## Pcolce (Procollagen C-endopeptidase enhancer 1) in Mus musculus

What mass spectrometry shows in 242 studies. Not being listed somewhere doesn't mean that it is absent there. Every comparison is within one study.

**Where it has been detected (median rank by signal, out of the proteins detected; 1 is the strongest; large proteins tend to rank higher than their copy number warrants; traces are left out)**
  tendon [no. 91 of 2300 (3 studies, 46 to 390)]
  urine [no. 82 of 580 (7 studies, 60 to 290)]
  cerebrospinal fluid [no. 120 of 1100 (7 studies, 100 to 330)]
  amniotic fluid [no. 91 of 530 (1 study)]
  lymph node fibroblastic reticular cells [no. 220 of 2800 (1 study)]
  nucleus pulposus [no. 340 of 4300 (1 study)]
  ascites [no. 200 of 1500 (2 studies, 150 to 240)]
  blood myeloid cells [no. 420 of 6000 (1 study)]
  tenocytes [no. 740 of 6200 (1 study)]
  3T3-L1 adipocytes [no. 520 of 3000 (1 study)]
  blood plasma [no. 360 of 1100 (5 studies, 220 to 990)]
  periodontal ligament [no. 240 of 500 (1 study)]
  embryonic fibroblasts [no. 890 of 5300 (24 studies, middle half 690 to 1400)]
  tibialis anterior muscle [no. 680 of 3000 (1 study)]
  paw skin [no. 1000 of 6900 (2 studies, 720 to 1400)]
  MEF cells [no. 900 of 5100 (1 study)]
  skin [no. 670 of 2700 (3 studies, 440 to 2000)]
  Pfa1 cells [no. 890 of 4100 (1 study)]
  E0771 cells [no. 1100 of 6000 (1 study)]
  Pfa1 embryonic fibroblasts [no. 630 of 1900 (1 study)]
  skin fibroblasts [no. 1100 of 5400 (1 study)]
  cornea (Mus musculus with Homo sapiens) [no. 430 of 830 (1 study)]
  thoracic aorta [no. 1400 of 7900 (1 study)]
  muscle-tendon junction [no. 890 of 3400 (1 study)]
  pericytes [no. 1100 of 5000 (1 study)]
  sciatic nerve [no. 1100 of 5500 (6 studies, 470 to 2000)]
  aorta [no. 1100 of 4400 (3 studies, 910 to 1100)]
  cornea [no. 510 of 1000 (2 studies, 390 to 620)]
  orthotopic ovarian tumor [no. 510 of 930 (1 study)]
  lung fibroblasts [no. 1500 of 7100 (1 study)]
  CLU177 cells [no. 1100 of 4100 (1 study)]
  NIH-3T3 cells [no. 1300 of 5300 (6 studies, 720 to 4100)]
  C2C12 cells [no. 1600 of 7200 (1 study)]
  cochlea [no. 690 of 1300 (1 study)]
  splenic red pulp macrophages [no. 1600 of 6400 (1 study)]
  synovial fluid [no. 860 of 2000 (1 study)]
  forepaw [no. 1200 of 3500 (1 study)]
  hepatoma cells [no. 1900 of 8600 (1 study)]
  saliva [no. 1100 of 2700 (1 study)]
  subcutaneous white adipose tissue [no. 1600 of 6100 (3 studies, 1600 to 1800)]
  calvarial osteoblasts [no. 1500 of 4800 (1 study)]
  superior mesenteric artery [no. 1100 of 2400 (1 study)]
  MPC3 cells [no. 1100 of 2500 (1 study)]
  Neuro-2a cells [no. 1900 of 6900 (3 studies, 1900 to 3100)]
  fibroblasts [no. 1800 of 6400 (2 studies, 970 to 2700)]
  TtT/GF cells [no. 1000 of 2000 (1 study)]
  bronchoalveolar lavage fluid [no. 1100 of 1900 (2 studies, 340 to 1800)]
  adipose tissue [no. 2000 of 6500 (1 study)]
  back skin [no. 1500 of 3600 (1 study)]
  soleus muscle [no. 1800 of 4800 (5 studies, 1400 to 3100)]
  C2C12 myotubes [no. 1600 of 3800 (3 studies, 1500 to 1700)]
  subcutaneous adipose tissue [no. 2100 of 6200 (2 studies, 1300 to 2900)]
  Y1 cells [no. 1600 of 3400 (1 study)]
  cardiac outflow tract [no. 2100 of 6200 (1 study)]
  aortic root [no. 1300 of 2400 (1 study)]
  ML-1 cells [no. 2300 of 7000 (1 study)]
  podocytes [no. 2600 of 7400 (1 study)]
  skeletal muscle [no. 1900 of 3800 (7 studies, 910 to 3100)]
  peripheral nerve [no. 1700 of 2900 (1 study)]
  mammary xenograft tumor (Homo sapiens with Mus musculus) [no. 2800 of 8100 (1 study)]
  primary myoblasts [no. 2500 of 6000 (1 study)]
  dorsal root ganglion [no. 2900 of 7900 (3 studies, 2500 to 3600)]
  GT1-7 cells [no. 2000 of 3700 (1 study)]
  mIMCD3 cells [no. 2500 of 5400 (1 study)]
  right atrium [no. 2600 of 5500 (2 studies, 2100 to 3000)]
  lung [no. 2800 of 6600 (11 studies, middle half 2600 to 3100)]
  stomach [no. 3100 of 7700 (3 studies, 2500 to 4000)]
  small intestine [no. 2900 of 6900 (1 study)]
  pancreatic cancer organoids [no. 2600 of 5100 (1 study)]
  epididymal white adipose tissue [no. 2800 of 6200 (3 studies, 2800 to 3200)]
  diaphragm [no. 2900 of 6100 (1 study)]
  visceral adipose tissue [no. 3000 of 6300 (2 studies, 2300 to 3600)]
  neuroblastoma tumor [no. 3400 of 8200 (2 studies, 2900 to 3900)]
  quadriceps muscle [no. 2400 of 4000 (1 study)]
  lung tumor [no. 2900 of 5500 (1 study)]
  colon [no. 3800 of 8800 (3 studies, 3300 to 3900)]
  embryonic stem cells [no. 3200 of 6400 (3 studies, 2300 to 4200)]
  left atrium [no. 2900 of 5300 (2 studies, 2400 to 3500)]
  gonadal white adipocytes [no. 3600 of 7600 (1 study)]
  testis [no. 3900 of 8600 (3 studies, 3100 to 4000)]
  brown adipose tissue [no. 3300 of 6000 (4 studies, 2100 to 3500)]
  jejunum [no. 3700 of 7600 (2 studies, 2800 to 4500)]
  gonadal adipose tissue [no. 3400 of 6400 (1 study)]
  ovary [no. 3500 of 6900 (2 studies, 2900 to 4000)]
  cortical astrocytes [no. 3400 of 6500 (1 study)]
  MIN6 cells [no. 3900 of 8300 (1 study)]
  heart left ventricle [no. 3100 of 5100 (1 study)]
  glomerulus [no. 3500 of 6300 (3 studies, 3300 to 3600)]
  heart [no. 3100 of 4700 (5 studies, 1200 to 3300)]
  large intestine [no. 3900 of 7300 (1 study)]
  liver [no. 3400 of 5700 (6 studies, 2300 to 6100)]
  kidney [no. 4000 of 7900 (3 studies, 3800 to 5500)]
  colon epithelial cells [no. 4200 of 7700 (1 study)]
  muscle stem cells [no. 4200 of 6900 (1 study)]
  somites [no. 4500 of 7500 (1 study)]
  thymus [no. 4700 of 8000 (1 study)]
  spleen [no. 4800 of 8300 (1 study)]
  T cells [no. 4500 of 7400 (1 study)]
  glomeruli [no. 5200 of 9700 (1 study)]
  Hepa 1-6 cells [no. 4700 of 7800 (1 study)]
  colon epithelium (Mus musculus with Citrobacter rodentium) [no. 4300 of 6300 (1 study)]
  B16-F10 cells [no. 4800 of 7400 (1 study)]
  CD8+ T cells [no. 5000 of 7700 (1 study)]
  cultured microglia [no. 4900 of 7000 (1 study)]
  kidney glomerulus [no. 5400 of 8800 (1 study)]
  embryo head [no. 5000 of 7400 (1 study)]
  posterior presomitic mesoderm [no. 5100 of 7400 (1 study)]
  anterior presomitic mesoderm [no. 5200 of 7500 (1 study)]

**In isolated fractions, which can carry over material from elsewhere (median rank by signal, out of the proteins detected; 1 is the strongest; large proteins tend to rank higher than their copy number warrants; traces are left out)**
  embryonic fibroblasts, culture medium [no. 4 of 2300 (2 studies, 3 to 6)]
  pancreatic cancer cells, culture medium [no. 15 of 2800 (1 study)]
  MC3T3-E1 osteoblasts, extracellular vesicles [no. 8 of 650 (1 study)]
  9091 pancreatic cancer cells, culture medium [no. 28 of 2700 (1 study)]
  cancer-associated fibroblasts, culture medium [no. 38 of 3400 (1 study)]
  Melan-a cells, culture medium [no. 19 of 850 (1 study)]
  Renca cells, extracellular vesicles [no. 20 of 840 (1 study)]
  pancreatic cancer cell lines, culture medium [no. 21 of 650 (1 study)]
  fibroblasts, culture medium [no. 38 of 1900 (2 studies, 33 to 42)]
  tail tendon, soluble fraction [no. 45 of 2600 (1 study)]
  8661 pancreatic cancer cells, culture medium [no. 54 of 2600 (1 study)]
  Tm1 cells, culture medium [no. 35 of 940 (1 study)]
  3T3-J2 fibroblasts, culture medium [no. 44 of 1100 (1 study)]
  SCLC cells, extracellular vesicles [no. 75 of 2300 (1 study)]
  dermal fibroblasts, culture medium [no. 38 of 510 (3 studies, 34 to 67)]
  tail tendon, high salt/SDS extract [no. 63 of 1100 (1 study)]
  mouse embryonic fibroblasts, extracellular vesicles [no. 48 of 380 (1 study)]
  prostate organoids, culture medium [no. 46 of 310 (1 study)]
  MC38 cells, culture medium [no. 160 of 1800 (1 study)]
  C2C12 myotubes, culture medium [no. 140 of 1200 (1 study)]
  blood plasma, extracellular vesicles [no. 160 of 1500 (1 study)]
  reprogrammed hepatocytes, culture medium [no. 190 of 1700 (1 study)]
  MC3T3-E1 cells, matrix vesicles [no. 210 of 1600 (1 study)]
  Melan-A cells, extracellular vesicles [no. 210 of 830 (1 study)]
  astrocytes, culture medium [no. 450 of 3400 (1 study)]
  cultured cancer cell lines, extracellular vesicles [no. 380 of 1400 (1 study)]
  brain endothelial cells, extracellular vesicles [no. 770 of 4900 (1 study)]
  embryonic fibroblasts, chromatin gradient fraction 4 [no. 520 of 1900 (1 study)]
  embryonic fibroblasts, chromatin gradient fraction 2 [no. 550 of 1900 (1 study)]
  C2C12 cells, cytoplasm [no. 1300 of 6900 (1 study)]
  gonadal white adipocytes, culture medium [no. 1500 of 6900 (1 study)]
  early differentiated embryonic stem cells, chromatin [no. 1200 of 4200 (1 study)]

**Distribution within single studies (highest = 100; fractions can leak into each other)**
  right atrium 100, left atrium 69, right ventricle 29, left ventricle 11
  tendon 100, muscle-tendon junction 19, skeletal muscle 5
  subcutaneous white adipose tissue 100, lung 44, gonadal adipose tissue 36, small intestine 34, down to brain 6
  paw skin 100, sciatic nerve 66, dorsal root ganglion 35
  fractions of 4T1 cells: small extracellular vesicles 100, 2800 g pellet 93, motile vesicles 28, large extracellular vesicles 27, down to blebbisomes 10

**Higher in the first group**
  low-quality vs standard-quality feeder layer, medium at 6 h, in conditioned medium of lethally irradiated mouse 3T3-J2 fibroblast feeder cells: 3.9-fold (n=3)
  low-quality vs standard-quality feeder layer, medium at 16 h, in conditioned medium of lethally irradiated mouse 3T3-J2 fibroblast feeder cells: 4.6-fold (n=3)
  Lactobacillus reuteri lysate vs untreated, day 8 of differentiation, in 3T3-L1 adipocytes differentiated in culture: 2.1-fold (n=4)
  high-fat diet vs normal chow diet, in interscapular brown adipose tissue of mice: 3.3-fold (n=4)
  T-cadherin siRNA vs control siRNA, in C2C12 mouse myotubes: 1.5-fold (n=4)
  Acly shRNA knockdown vs control, in mouse C3H10T1/2 cells: 1.9-fold (n=3)
  CD3/CD28 activation for 48 h vs non-stimulated, empty vector, in primary CD4+ T cells from mice transduced with an empty vector: quantified only in Control 48 h (n=4)
  CYLD-deficient vs wild-type, day 3 of reprogramming, in mouse embryonic fibroblasts and early iPSC colonies during reprogramming with Yamanaka factors: 2.6-fold (n=3)
  CLPP siRNA vs control, both treated with 1.5 mM IMT for 48 h, in mouse embryonic fibroblasts: 1.7-fold (n=4)
  Ctu1 knockout vs control, both DMSO, in mouse EPP2 pancreatic cancer cells with doxycycline-induced Cas9: 1.5-fold (n=5)
  heterozygous Chchd10 mutant knock-in vs wild type, in heart tissue of mice: 2.1-fold (n=4)
  AAV wild-type Rbm20 vs PBS, in wild-type mice, in hearts of mice: 2.7-fold (n=4)
  Rbm20-R636Q homozygous (DCM) vs wild type, both given PBS, in hearts of mice: 1.8-fold (n=4)
  Rbm20 P635L knock-in vs wild type, in NP-40 soluble fraction of left ventricles of 14-17 week old mice: 1.5-fold (n=6)
  Rbm20 R636Q knock-in vs wild type, in NP-40 soluble fraction of left ventricles of 14-17 week old mice: 1.4-fold (n=6)
  6-AN/Cys@ZIF-8 (24 h) vs untreated, in mouse Hepa1-6 hepatoma cells: 1.7-fold (n=4)
  ischemia-reperfusion injury vs sham, both on control diet, in kidney of male mice: 1.8-fold (n=3)
  ischemia-reperfusion injury vs sham, both on methionine-deprived diet, in kidney of male mice: 2.6-fold (n=3)
  liver-specific Uox knockout vs control, in kidney of mice with hepatocyte-specific Uox deletion and control mice: 2.2-fold (n=6)
  CCl4 vs olive oil control, in liver of male C57BL/6 mice: 2.6-fold (n=3)
  hepatocyte Tsc1 knockout with RagA GTP vs wild type, in livers of adult female mice after 24 h fasting: 2.6-fold (n=4)
  hepatocyte-specific Atg7 knockout vs control, in cytoplasmic fraction of livers from 3-month-old C57BL/6 mice: 9.5-fold
  bleomycin (21 days) vs PBS, in wild type, in lung of adult C57BL/6J mice: 1.4-fold (n=3)
  Ba-EVs (periodontitis model) vs control EVs, in extracellular vesicles from mouse macrophage cultures: 1.6-fold (n=3)
  cerulein-induced acute pancreatitis vs sham, in pancreas of mice: 2-fold (n=6)
  Pkp2 conditional knockout vs control, in right ventricle of mice: 1.5-fold (n=5)
  high-fat diet, L-NAME and chronic hypoxia vs standard chow diet, in right ventricle of adult mice: 2.1-fold (n=4)
  chronic hypoxia vs standard chow diet (normoxia), in right ventricle of adult mice: 1.6-fold (n=4)
  smooth muscle-specific LRP1 knockout vs wild type, in superior mesenteric artery of 14-week-old mice: 2.6-fold (n=4)
  human aromatase overexpression (AROM+) vs wild type, in testis of 11-month-old male mice: 2.7-fold (n=3)
  old (20 months) vs young (3 months), in ventricular septum of male C57BL/6J mice: 1.6-fold (n=5)
  high-fat diet vs control diet, in visceral white adipose tissue of adult male C57BL/6 mice: 1.8-fold (n=6)

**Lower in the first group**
  50 uM H2O2 for 12 h vs untreated, in mouse 661W photoreceptor-derived cells: 1.4-fold (n=3)
  trametinib plus nintedanib (3 days) vs untreated, in secreted proteins in concentrated culture supernatant of mouse 9091 pancreatic cancer cells: 2.3-fold (n=3)
  trametinib plus nintedanib (7 days) vs untreated, in secreted proteins in concentrated culture supernatant of mouse 9091 pancreatic cancer cells: 2-fold (n=3)
  12 days after Trypanosoma brucei brucei infection vs before infection, in haptoglobin-knockout mice, in blood plasma of haptoglobin-knockout mice: 3.4-fold (n=3)
  day 3 vs day 0 of reprogramming, wild-type, in mouse embryonic fibroblasts and early iPSC colonies during reprogramming with Yamanaka factors: 4.3-fold (n=3)
  day 3 vs day 0 of reprogramming, CYLD-deficient, in mouse embryonic fibroblasts and early iPSC colonies during reprogramming with Yamanaka factors: 2.1-fold (n=3)
  200 nM halofuginone (5 h) vs untreated, in eIF2α S/S cells, in mouse embryonic fibroblasts with wild-type eIF2α (S/S): 2.5-fold (n=2)
  200 nM halofuginone (5 h) vs untreated, in eIF2α A/A cells, in mouse embryonic fibroblasts with non-phosphorylatable eIF2α (S51A, A/A): 2.6-fold (n=2)
  Lonp1 siRNA knockdown (48 h) vs non-targeting siRNA, in immortalized mouse embryonic fibroblasts: 3-fold (n=3)
  Clpp knockout plus Lonp1 knockdown vs control, in immortalized mouse embryonic fibroblasts: 2.6-fold (n=3)
  Lonp1 siRNA knockdown vs non-targeting siRNA, both in Clpp knockout cells, in immortalized mouse embryonic fibroblasts: 2.2-fold (n=3)
  1.5 mM IMT (48 h) vs untreated control, in mouse embryonic fibroblasts: 2.1-fold (n=4)
  medium from Atg7 knockout adipocytes vs medium from wild type adipocytes, both on high-fat diet, in medium conditioned for 24 h by gonadal white adipose tissue adipocytes from high-fat-diet-fed mice: 2.6-fold (n=4)
  4 weeks vs 1 week of age, in kidney of C57BL/6J mice: 1.8-fold (n=10)
  NPLC0393 vs no NPLC0393, both with CCl4, in liver of male C57BL/6 mice: 1.9-fold (n=3)
  4 weeks vs 1 week of age, in liver of C57BL/6J mice: 2-fold (n=10)
  450 mOsm/l medium vs 350 mOsm/l control, both at 37 °C, in quiescent primary lung fibroblasts from mice, grown to confluence in culture: 1.7-fold (n=2)
  low arginine vs normal arginine medium, both with DMSO, in mouse MBEC4 brain microvascular endothelial cells: 1.9-fold (n=3)
  low arginine vs normal arginine medium, both with GCN2iB, in mouse MBEC4 brain microvascular endothelial cells: 2.4-fold (n=3)
  day 21 vs day 7 of osteogenic differentiation, in matrix vesicles isolated from extracellular matrix of MC3T3-E1 mouse osteoblast cultures: 1.5-fold (n=3)
  Ndufs4 knockout vs non-targeting control, in allograft tumors of mouse melanoma cells grown in C57BL/6 mice: 1.8-fold (n=4)
  tetrathiomolybdate (48 h) vs untreated, in mouse EO771.ML1 mammary tumour cells: 1.7-fold
  valinomycin vs vehicle, in mouse NIH-3T3 fibroblasts: quantified only in DMSO control (n=3)
  cycloheximide vs control, in mouse NIH/3T3 fibroblasts: 1.7-fold (n=4)
  Erk1 R84S vs wild-type Erk1, day 3, in NIH3T3 mouse fibroblast stable clones expressing human Erk1: 1.9-fold (n=3)
  Erk1 R84H vs wild-type Erk1, day 3, in NIH3T3 mouse fibroblast stable clones expressing human Erk1: 2.1-fold (n=3)
  BB94 vs DMSO, in conditioned medium of cultured pancreatic cancer cells derived from KPCP mouse tumors: 1.6-fold (n=3)
  14-week-old vs 4-week-old females, in paw skin (dermis and epidermis) of C57BL/6J mice: 4.3-fold (n=4)
  siRNA knockdown vs negative control siRNA, in cultured NG2-positive pericytes from mouse skin: 2.5-fold (n=3)
  doxycycline-induced ERG expression vs untreated, in secreted proteins in conditioned medium of mouse prostate organoids carrying a doxycycline-inducible ERG vector: 2.5-fold (n=4)
  14-week-old vs 4-week-old females, in sciatic nerve of C57BL/6J mice: 2.1-fold (n=3)
  imiquimod with vehicle gel vs vehicle gel only, in back skin of adult mice: 1.6-fold (n=6)
  oim/oim vs wild type, C57BL/6J background, in tail tendon of 18-week-old female C57BL/6J mice, high-salt and SDS extract fraction: 6.2-fold (n=3)

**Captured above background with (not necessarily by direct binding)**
  HDAC1-FLAG pull-down vs control pull-down, in anti-FLAG pull-downs from mouse embryonic fibroblasts: 2.8-fold (n=4)
  ATG7(2) pull-down vs empty vector pull-down, in anti-FLAG pull-downs from Atg7 knockout mouse embryonic fibroblasts: 6.6-fold (n=3)

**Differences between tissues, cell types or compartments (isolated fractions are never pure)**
  MoVes vs small EVs, in extracellular vesicles from mouse 4T1 breast cancer cells: 3.3-fold lower (n=3)
  dorsal spinal cord vs dorsal root ganglia, in Mus musculus: 4.9-fold lower (n=6)
  left atrium vs left ventricle, in heart tissue of mice: 5.7-fold higher (n=3)
  lung vs liver, ZT7, in Mus musculus nuclear extract: 5.5-fold higher (n=3)
  lung vs liver, ZT10, in Mus musculus nuclear extract: quantified only in Lung ZT10 (n=3)
  right atrium vs right ventricle, in heart tissue of mice: 3.4-fold higher (n=3)
  somites vs anterior PSM at timepoint 1, in Mus musculus: 2.5-fold higher (n=4)
  somites vs anterior PSM at timepoint 2, in Mus musculus: 2.2-fold higher (n=4)
  tendon vs central muscle, in soleus muscle of mice, dissected into parts: 19-fold higher (n=4)
  tendon vs muscle-tendon junction, in soleus muscle of mice, dissected into parts: 4.9-fold higher (n=4)